PTMS – Uncharacterized protein, Gallus gallus

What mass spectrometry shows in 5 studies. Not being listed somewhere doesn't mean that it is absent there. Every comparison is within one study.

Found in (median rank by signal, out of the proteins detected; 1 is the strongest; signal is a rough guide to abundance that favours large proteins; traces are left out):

brain: rank 450 of 6300 (1 study)
liver: rank 520 of 5300 (1 study)
embryonic fibroblasts: rank 460 of 2300 (1 study)
blood plasma: rank 390 of 660 (1 study)
DT40 cells: rank 2100 of 4100 (1 study)

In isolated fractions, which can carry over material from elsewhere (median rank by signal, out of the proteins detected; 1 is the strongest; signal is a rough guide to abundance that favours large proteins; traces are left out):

DT40 cells, chromatin: rank 1700 of 5700 (1 study)

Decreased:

resilient vs susceptible birds, 48 h after H7N1 HPAIV infection, in blood plasma of Ross 308 broiler chickens: quantified only in susceptible 48 h (n=2)